## Danio rerio carbonyl reductase (NADPH) (cbr1l)

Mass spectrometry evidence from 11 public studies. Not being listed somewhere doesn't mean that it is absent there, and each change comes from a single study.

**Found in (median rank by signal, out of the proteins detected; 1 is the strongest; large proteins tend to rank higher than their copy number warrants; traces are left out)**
- PAC2 cells | no. 59 of 6400 (1 study)
- gastrointestinal tract | no. 180 of 1700 (1 study)
- larva | no. 580 of 6000 (1 study)
- sperm | no. 600 of 4700 (1 study)
- eye | no. 480 of 2700 (1 study)
- liver | no. 610 of 3000 (2 studies, 440 to 780)
- endothelial cells | no. 500 of 2000 (1 study)
- larval trunk | no. 990 of 5700 (1 study)
- embryo | no. 600 of 1500 (1 study)
- atrium | no. 1400 of 5300 (1 study)
- testis | no. 740 of 1100 (1 study)
- ventricle | no. 1800 of 5000 (1 study)

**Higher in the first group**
- day 14 (stationary phase) vs day 8 (exponential phase), in zebrafish PAC2 embryonic cell line cultured cells: 1.5-fold (n=4)